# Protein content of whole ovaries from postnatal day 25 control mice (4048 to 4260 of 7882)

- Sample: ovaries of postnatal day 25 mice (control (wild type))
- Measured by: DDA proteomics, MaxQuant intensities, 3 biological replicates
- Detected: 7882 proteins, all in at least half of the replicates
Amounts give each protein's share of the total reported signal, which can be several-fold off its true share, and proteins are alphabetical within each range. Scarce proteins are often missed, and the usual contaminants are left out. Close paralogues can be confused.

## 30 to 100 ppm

- Aars2
- Abca1
- Akap9
- Alkbh5
- Amacr
- Aplf
- Ar
- Arb2a
- Arfip2
- Arhgef17
- Armc8
- Arrb1
- Atg16l1
- Atg4b
- Atp1b2
- Atp7a
- Bag5
- Baz1b
- Bloc1s2
- Bloc1s4
- Bod1l
- Brix1
- Btbd18
- Caskin2
- Cc2d1b
- Ccdc43
- Ccnk
- Cdh5
- Cep97
- Cert1
- Ciao2b
- Clptm1l
- Commd4
- Coq3
- Coq6
- Cox7a2l
- Csnk2a2
- Cwc22
- Ddx51
- Dennd1a
- Dnaaf10
- Dnaaf5
- Dnaja4
- Dnajc19
- Dnase2
- Dop1b
- Eif2b2
- Eipr1
- Entpd4
- Entpd6
- Fadd
- Fam13a
- Fbxo6
- Flad1
- Ftl1
- Gab1
- Galnt2
- Gna14
- Gne
- Gng10
- Gpld1
- Gprasp2
- Gspt2
- Gstt3
- Gucy1a1
- Gucy1b1
- Gulo
- Hccs
- Heatr5b
- Hras
- Hspa12b
- Icam1
- Ifitm2
- Ilvbl
- Inip
- Ints11
- Ints3
- Ints5
- Kdm2a
- Limd2
- Lipa
- Lmf1
- Lrrc57
- Lss
- Ltv1
- Lyrm2
- Maip1
- Map4k4
- Mea1
- Med10
- Med15
- Med8
- Mettl13
- Mmtag2
- Mnat1
- Mon2
- Mpp7
- Mre11
- Mrps18b
- Mrrf
- Msmo1
- Mtor
- Natd1
- Nbn
- Ndufaf7
- Nfkbib
- Nfya
- Nmd3
- Nudt19
- Otud6b
- Pard3
- Parp2
- Pcyt2
- Pes1
- Pex6
- Pgm2l1
- Phex
- Phf23
- Pik3c3
- Pip4p2
- Pisd
- Plin4
- Pnpo
- Pomgnt2
- Pou2f1
- Ppcs
- Pphln1
- Ppil4
- Ppp2r2d
- Ppp4r3b
- Prepl
- Prodh
- Ptrhd1
- Pxk
- Qsox2
- Rere
- Rflnb
- Rftn1
- Rfxap
- Rigi
- Rimoc1
- Rnaseh2b
- Robo1
- Rprd2
- Rsrc2
- Sdc4
- Serpina3m
- Sik3
- Sirt5
- Slc12a4
- Slc27a4
- Slc30a7
- Slu7
- Smim20
- Socs2
- Spg21
- Spice1
- Sptlc2
- Srpk2
- Stard10
- Stxbp1
- Suox
- Syf2
- Synpo2
- Szrd1
- Taf5
- Tbrg4
- Thbd
- Tle5
- Tmem245
- Tmod2
- Toe1
- Tom1
- Top3b
- Trim56
- Trub1
- Tusc3
- Twsg1
- Ube2f
- Ubl7
- Usf1
- Utp18
- Utp3
- Vamp2
- Vps26c
- Vps33a
- Vps33b
- Vps72
- Vti1b
- Wars2
- Washc2
- Wdr3
- Wls
- Wwtr1
- Xpnpep3
- Yipf3
- Zfp37
- Zfpl1
- Zmym4
- Zw10

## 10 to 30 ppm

- Abca9
- Abcb1a
- Daglb
- Dync2h1
- Ift140
- Inpp1
- Mbd2
- Nr5a2
- Phc3
- Pigk
- Smyd3
- Ubr5
- Usf2